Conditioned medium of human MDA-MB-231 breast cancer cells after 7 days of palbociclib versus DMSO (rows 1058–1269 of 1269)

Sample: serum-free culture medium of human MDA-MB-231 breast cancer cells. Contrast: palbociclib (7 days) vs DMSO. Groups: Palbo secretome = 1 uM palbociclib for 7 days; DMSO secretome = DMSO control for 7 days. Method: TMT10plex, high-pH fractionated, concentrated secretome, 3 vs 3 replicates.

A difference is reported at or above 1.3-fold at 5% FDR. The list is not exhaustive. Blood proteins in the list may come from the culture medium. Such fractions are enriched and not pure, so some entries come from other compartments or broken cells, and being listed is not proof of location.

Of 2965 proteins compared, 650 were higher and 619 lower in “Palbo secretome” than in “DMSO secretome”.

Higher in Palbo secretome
Epidermal growth factor receptor substrate 15 (EPS15) [P42566] | 1.4-fold
Transketolase (TKT) [P29401] | 1.4-fold
Calsyntenin-3 (CLSTN3) [Q9BQT9] | 1.4-fold
Ras-related protein R-Ras (RRAS) [P10301] | 1.4-fold
Zinc finger protein 185 (ZNF185) [O15231] | 1.4-fold
Protein CDV3 homolog (CDV3) [Q9UKY7] | 1.4-fold
Protein NipSnap homolog 3A (NIPSNAP3A) [Q9UFN0] | 1.4-fold
Actin-related protein 2 (ACTR2) [P61160] | 1.4-fold
Cytoplasmic 60S subunit biogenesis factor ZNF622 (ZNF622) [Q969S3] | 1.4-fold
Ester hydrolase C11orf54 (C11orf54) [Q9H0W9] | 1.4-fold
Calumenin (CALU) [O43852] | 1.4-fold
Carboxypeptidase Q (CPQ) [Q9Y646] | 1.4-fold
Alpha-actinin-4 (ACTN4) [O43707] | 1.4-fold
Talin-1 (TLN1) [Q9Y490] | 1.4-fold
Pterin-4-alpha-carbinolamine dehydratase (PCBD1) [P61457] | 1.4-fold
Pappalysin-1 (PAPPA) [Q13219] | 1.4-fold
Transmembrane 9 superfamily member 2 (TM9SF2) [Q99805] | 1.4-fold
AP-2 complex subunit alpha-2 (AP2A2) [O94973] | 1.4-fold
Large ribosomal subunit protein bL12m (MRPL12) [P52815] | 1.4-fold
Secernin-1 (SCRN1) [Q12765] | 1.4-fold
Histidine--tRNA ligase, cytoplasmic (HARS1) [P12081] | 1.4-fold
Proteasome subunit beta type-7 (PSMB7) [Q99436] | 1.4-fold
[Pyruvate dehydrogenase [acetyl-transferring]]-phosphatase 1, mitochondrial (PDP1) [Q9P0J1] | 1.4-fold
Actin-related protein 2/3 complex subunit 1A (ARPC1A) [Q92747] | 1.4-fold
Leukotriene A-4 hydrolase (LTA4H) [P09960] | 1.4-fold
Fumarylacetoacetase (FAH) [P16930] | 1.4-fold
Malate dehydrogenase, cytoplasmic (MDH1) [P40925] | 1.4-fold
Serine/threonine-protein kinase OSR1 (OXSR1) [O95747] | 1.4-fold
UV excision repair protein RAD23 homolog B (RAD23B) [P54727] | 1.4-fold
Fibronectin (FN1) [P02751] | 1.4-fold
Anamorsin (CIAPIN1) [Q6FI81] | 1.4-fold
Prosaposin (PSAP) [P07602] | 1.4-fold
Glyoxalase domain-containing protein 4 (GLOD4) [Q9HC38] | 1.4-fold
Ubiquitin domain-containing protein UBFD1 (UBFD1) [O14562] | 1.4-fold
Complement C3 (C3) [P01024] | 1.4-fold
DnaJ homolog subfamily C member 3 (DNAJC3) [Q13217] | 1.4-fold
Nuclear receptor-binding protein (NRBP1) [Q9UHY1] | 1.4-fold
Glutamine amidotransferase-like class 1 domain-containing protein 3B, mitochondrial (GATD3B) [A0A0B4J2D5] | 1.4-fold
Coiled-coil domain-containing protein 124 (CCDC124) [Q96CT7] | 1.4-fold
RNA-binding motif protein, X chromosome (RBMX) [P38159] | 1.4-fold
Protein diaphanous homolog 1 (DIAPH1) [O60610] | 1.4-fold
Elongin-B (ELOB) [Q15370] | 1.4-fold
Vinculin (VCL) [P18206] | 1.4-fold
Ubiquitin recognition factor in ER-associated degradation protein 1 (UFD1) [Q92890] | 1.4-fold
Glutaredoxin-related protein 5, mitochondrial (GLRX5) [Q86SX6] | 1.4-fold
Syntaxin-3 (STX3) [Q13277] | 1.4-fold
Adenosine 5'-monophosphoramidase HINT1 (HINT1) [P49773] | 1.4-fold
Transgelin-2 (TAGLN2) [P37802] | 1.4-fold
Eukaryotic translation initiation factor 4B (EIF4B) [P23588] | 1.3-fold
Twinfilin-2 (TWF2) [Q6IBS0] | 1.3-fold
Sterol O-acyltransferase 1 (SOAT1) [P35610] | 1.3-fold
CD166 antigen (ALCAM) [Q13740] | 1.3-fold
Leucine zipper transcription factor-like protein 1 (LZTFL1) [Q9NQ48] | 1.3-fold
PDZ and LIM domain protein 1 (PDLIM1) [O00151] | 1.3-fold
Carbonic anhydrase 13 (CA13) [Q8N1Q1] | 1.3-fold
Enoyl-CoA delta isomerase 1, mitochondrial (ECI1) [P42126] | 1.3-fold
Glutathione S-transferase theta-2B (GSTT2B) [P0CG30] | 1.3-fold
Urokinase-type plasminogen activator (PLAU) [P00749] | 1.3-fold
Protein S100-A4 (S100A4) [P26447] | 1.3-fold
Protein Niban 2 (NIBAN2) [Q96TA1] | 1.3-fold
Clusterin (CLU) [P10909] | 1.3-fold
Proteasome subunit alpha type-5 (PSMA5) [P28066] | 1.3-fold
Sepiapterin reductase (SPR) [P35270] | 1.3-fold
Exocyst complex component 1 (EXOC1) [Q9NV70] | 1.3-fold
Acylamino-acid-releasing enzyme (APEH) [P13798] | 1.3-fold
Synaptosomal-associated protein 23 (SNAP23) [O00161] | 1.3-fold
D-aminoacyl-tRNA deacylase 1 (DTD1) [Q8TEA8] | 1.3-fold
Transforming protein RhoA (RHOA) [P61586] | 1.3-fold
Protein LZIC (LZIC) [Q8WZA0] | 1.3-fold
Protein SEC13 homolog (SEC13) [P55735] | 1.3-fold
Eukaryotic translation initiation factor 6 (EIF6) [P56537] | 1.3-fold
Dynactin subunit 3 (DCTN3) [O75935] | 1.3-fold
Proteasome subunit beta type-3 (PSMB3) [P49720] | 1.3-fold
Protein arginine N-methyltransferase 5 (PRMT5) [O14744] | 1.3-fold
Peroxiredoxin-4 (PRDX4) [Q13162] | 1.3-fold
Protein phosphatase methylesterase 1 (PPME1) [Q9Y570] | 1.3-fold
Ubiquitin-conjugating enzyme E2 L5 (UBE2L5) [A0A1B0GUS4] | 1.3-fold
AP-1 complex subunit mu-1 (AP1M1) [Q9BXS5] | 1.3-fold
Ketosamine-3-kinase (FN3KRP) [Q9HA64] | 1.3-fold
Amino acid transporter heavy chain SLC3A2 (SLC3A2) [P08195] | 1.3-fold
Protein enabled homolog (ENAH) [Q8N8S7] | 1.3-fold
Mitochondrial antiviral-signaling protein (MAVS) [Q7Z434] | 1.3-fold
Purine nucleoside phosphorylase (PNP) [P00491] | 1.3-fold
26S proteasome non-ATPase regulatory subunit 7 (PSMD7) [P51665] | 1.3-fold
Proteasome subunit beta type-4 (PSMB4) [P28070] | 1.3-fold
Serine/arginine-rich splicing factor 11 (SRSF11) [Q05519] | 1.3-fold
Cytosolic acyl coenzyme A thioester hydrolase (ACOT7) [O00154] | 1.3-fold
Isoleucine--tRNA ligase, cytoplasmic (IARS1) [P41252] | 1.3-fold
Proteasome subunit beta type-6 (PSMB6) [P28072] | 1.3-fold
AN1-type zinc finger protein 1 (ZFAND1) [Q8TCF1] | 1.3-fold
Neutral amino acid transporter B(0) (SLC1A5) [Q15758] | 1.3-fold
Eukaryotic translation initiation factor 1A, X-chromosomal (EIF1AX) [P47813] | 1.3-fold
Arf-GAP with SH3 domain, ANK repeat and PH domain-containing protein 2 (ASAP2) [O43150] | 1.3-fold
Ubiquilin-2 (UBQLN2) [Q9UHD9] | 1.3-fold
Reticulocalbin-1 (RCN1) [Q15293] | 1.3-fold
Dynactin subunit 1 (DCTN1) [Q14203] | 1.3-fold
Tyrosine-protein phosphatase non-receptor type 11 (PTPN11) [Q06124] | 1.3-fold
6-phosphogluconate dehydrogenase, decarboxylating (PGD) [P52209] | 1.3-fold
Ferritin heavy chain (FTH1) [P02794] | 1.3-fold
Beta-galactoside alpha-2,6-sialyltransferase 1 (ST6GAL1) [P15907] | 1.3-fold
Beta-hexosaminidase subunit beta (HEXB) [P07686] | 1.3-fold
Caspase-3 (CASP3) [P42574] | 1.3-fold
Vacuolar protein sorting-associated protein VTA1 homolog (VTA1) [Q9NP79] | 1.3-fold
Sorting nexin-12 (SNX12) [Q9UMY4] | 1.3-fold
ATP-dependent RNA helicase DDX1 (DDX1) [Q92499] | 1.3-fold
Protein transport protein Sec24C (SEC24C) [P53992] | 1.3-fold
Paxillin (PXN) [P49023] | 1.3-fold
Coatomer subunit beta (COPB1) [P53618] | 1.3-fold
RuvB-like 1 (RUVBL1) [Q9Y265] | 1.3-fold
Dipeptidyl peptidase 9 (DPP9) [Q86TI2] | 1.3-fold
Thimet oligopeptidase (THOP1) [P52888] | 1.3-fold
Alpha-centractin (ACTR1A) [P61163] | 1.3-fold
Vacuolar protein sorting-associated protein 26A (VPS26A) [O75436] | 1.3-fold
N-acetyltaurine hydrolase (PTER) [Q96BW5] | 1.3-fold
Tetraspanin-14 (TSPAN14) [Q8NG11] | 1.3-fold
Dynactin subunit 4 (DCTN4) [Q9UJW0] | 1.3-fold
1,4-alpha-glucan-branching enzyme (GBE1) [Q04446] | 1.3-fold
Leucine--tRNA ligase, cytoplasmic (LARS1) [Q9P2J5] | 1.3-fold
Eukaryotic translation initiation factor 3 subunit J (EIF3J) [O75822] | 1.3-fold
Huntingtin-interacting protein 1-related protein (HIP1R) [O75146] | 1.3-fold
ATP-dependent RNA helicase DDX19A (DDX19A) [Q9NUU7] | 1.3-fold

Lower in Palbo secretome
Superkiller complex protein 2 (SKIC2) [Q15477] | 1.3-fold
THO complex subunit 3 (THOC3) [Q96J01] | 1.3-fold
Pyrroline-5-carboxylate reductase 3 (PYCR3) [Q53H96] | 1.3-fold
Four and a half LIM domains protein 1 (FHL1) [Q13642] | 1.3-fold
MANSC domain-containing protein 1 (MANSC1) [Q9H8J5] | 1.3-fold
Large ribosomal subunit protein uL24 (RPL26) [P61254] | 1.3-fold
DIS3-like exonuclease 2 (DIS3L2) [Q8IYB7] | 1.3-fold
Carbohydrate sulfotransferase 12 (CHST12) [Q9NRB3] | 1.3-fold
Poly(A) polymerase alpha (PAPOLA) [P51003] | 1.3-fold
E3 ubiquitin-protein ligase BRE1B (RNF40) [O75150] | 1.3-fold
Ribose-phosphate pyrophosphokinase 2 (PRPS2) [P11908] | 1.3-fold
5'(3')-deoxyribonucleotidase, cytosolic type (NT5C) [Q8TCD5] | 1.3-fold
ATP-dependent RNA helicase DHX15 (DHX15) [O43143] | 1.3-fold
Large ribosomal subunit protein uL6 (RPL9) [P32969] | 1.3-fold
Kinetochore-associated protein 1 (KNTC1) [P50748] | 1.3-fold
N-terminal Xaa-Pro-Lys N-methyltransferase 1 (NTMT1) [Q9BV86] | 1.3-fold
Serine/threonine-protein kinase Nek7 (NEK7) [Q8TDX7] | 1.3-fold
Large ribosomal subunit protein eL19 (RPL19) [P84098] | 1.3-fold
Phosphoribosyltransferase domain-containing protein 1 (PRTFDC1) [Q9NRG1] | 1.3-fold
Metalloproteinase inhibitor 1 (TIMP1) [P01033] | 1.3-fold
Plexin-A3 (PLXNA3) [P51805] | 1.3-fold
DNA replication licensing factor MCM7 (MCM7) [P33993] | 1.3-fold
Cold shock domain-containing protein E1 (CSDE1) [O75534] | 1.3-fold
Malonate--CoA ligase ACSF3, mitochondrial (ACSF3) [Q4G176] | 1.3-fold
Nardilysin (NRDC) [O43847] | 1.3-fold
Cyclic GMP-AMP synthase (CGAS) [Q8N884] | 1.3-fold
Bone morphogenetic protein 4 (BMP4) [P12644] | 1.3-fold
Dystroglycan 1 (DAG1) [Q14118] | 1.3-fold
UDP-N-acetylglucosamine--peptide N-acetylglucosaminyltransferase 110 kDa subunit (OGT) [O15294] | 1.3-fold
Thymocyte nuclear protein 1 (THYN1) [Q9P016] | 1.3-fold
Cysteine-rich motor neuron 1 protein (CRIM1) [Q9NZV1] | 1.3-fold
Chondroitin sulfate N-acetylgalactosaminyltransferase 2 (CSGALNACT2) [Q8N6G5] | 1.3-fold
Vascular endothelial growth factor C (VEGFC) [P49767] | 1.3-fold
Cyclin-dependent kinase 7 (CDK7) [P50613] | 1.3-fold
Endoplasmic reticulum aminopeptidase 2 (ERAP2) [Q6P179] | 1.3-fold
Tumor necrosis factor receptor superfamily member 1A (TNFRSF1A) [P19438] | 1.3-fold
Heat shock protein 105 kDa (HSPH1) [Q92598] | 1.3-fold
Exostosin-1 (EXT1) [Q16394] | 1.3-fold
Hedgehog-interacting protein (HHIP) [Q96QV1] | 1.3-fold
E3 ubiquitin-protein ligase NEDD4 (NEDD4) [P46934] | 1.3-fold
Guanine nucleotide-binding protein subunit beta-4 (GNB4) [Q9HAV0] | 1.3-fold
YTH domain-containing family protein 2 (YTHDF2) [Q9Y5A9] | 1.3-fold
Casein kinase II subunit beta (CSNK2B) [P67870] | 1.3-fold
Ubiquitin-conjugating enzyme E2 B (UBE2B) [P63146] | 1.3-fold
Complement C1r subcomponent (C1R) [P00736] | 1.3-fold
Ras-related protein Rab-8A (RAB8A) [P61006] | 1.3-fold
Eukaryotic translation initiation factor 1 (EIF1) [P41567] | 1.3-fold
Bifunctional heparan sulfate N-deacetylase/N-sulfotransferase 1 (NDST1) [P52848] | 1.3-fold
Superkiller complex protein 8 (SKIC8) [Q9GZS3] | 1.3-fold
Galactosylgalactosylxylosylprotein 3-beta-glucuronosyltransferase 3 (B3GAT3) [O94766] | 1.3-fold
Adhesion G protein-coupled receptor L2 (ADGRL2) [O95490] | 1.3-fold
Protein RCC2 (RCC2) [Q9P258] | 1.3-fold
Large ribosomal subunit protein eL43 (RPL37A) [P61513] | 1.3-fold
Rho guanine nucleotide exchange factor 18 (ARHGEF18) [Q6ZSZ5] | 1.3-fold
Histone-binding protein RBBP4 (RBBP4) [Q09028] | 1.3-fold
Procathepsin L (CTSL) [P07711] | 1.3-fold
Proteasome assembly chaperone 4 (PSMG4) [Q5JS54] | 1.3-fold
Nuclear RNA export factor 1 (NXF1) [Q9UBU9] | 1.3-fold
Autophagy-related protein 16-1 (ATG16L1) [Q676U5] | 1.3-fold
Semaphorin-6D (SEMA6D) [Q8NFY4] | 1.3-fold
Eukaryotic initiation factor 4A-I (EIF4A1) [P60842] | 1.3-fold
Methionine adenosyltransferase 2 subunit beta (MAT2B) [Q9NZL9] | 1.3-fold
UBX domain-containing protein 7 (UBXN7) [O94888] | 1.3-fold
Cleavage stimulation factor subunit 2 tau variant (CSTF2T) [Q9H0L4] | 1.3-fold
Microfibrillar-associated protein 2 (MFAP2) [P55001] | 1.3-fold
Hepatocyte growth factor receptor (MET) [P08581] | 1.3-fold
Cullin-4A (CUL4A) [Q13619] | 1.3-fold
Cathepsin D (CTSD) [P07339] | 1.3-fold
CUGBP Elav-like family member 1 (CELF1) [Q92879] | 1.3-fold
Splicing factor 3B subunit 6 (SF3B6) [Q9Y3B4] | 1.3-fold
Tetraspanin-6 (TSPAN6) [O43657] | 1.3-fold
Prolyl 3-hydroxylase 1 (P3H1) [Q32P28] | 1.3-fold
Semaphorin-3D (SEMA3D) [O95025] | 1.3-fold
Nucleotide exchange factor SIL1 (SIL1) [Q9H173] | 1.3-fold
A-kinase anchor protein 13 (AKAP13) [Q12802] | 1.3-fold
Ubiquitin-related modifier 1 (URM1) [Q9BTM9] | 1.3-fold
Rho GTPase-activating protein 18 (ARHGAP18) [Q8N392] | 1.3-fold
Large ribosomal subunit protein eL34 (RPL34) [P49207] | 1.3-fold
Protein SON (SON) [P18583] | 1.3-fold
Eukaryotic translation initiation factor 5A-2 (EIF5A2) [Q9GZV4] | 1.3-fold
Nuclear mitotic apparatus protein 1 (NUMA1) [Q14980] | 1.3-fold
Immunoglobulin-binding protein 1 (IGBP1) [P78318] | 1.3-fold
m7GpppX diphosphatase (DCPS) [Q96C86] | 1.3-fold
Phosphoribosylformylglycinamidine synthase (PFAS) [O15067] | 1.3-fold
5'-nucleotidase domain-containing protein 1 (NT5DC1) [Q5TFE4] | 1.3-fold
Replication protein A 32 kDa subunit (RPA2) [P15927] | 1.3-fold
Small ribosomal subunit protein uS4 (RPS9) [P46781] | 1.3-fold
Neogenin (NEO1) [Q92859] | 1.3-fold
ADAMTS-like protein 4 (ADAMTSL4) [Q6UY14] | 1.3-fold
Probable ATP-dependent RNA helicase DDX46 (DDX46) [Q7L014] | 1.3-fold
Beta-1,4-galactosyltransferase 5 (B4GALT5) [O43286] | 1.3-fold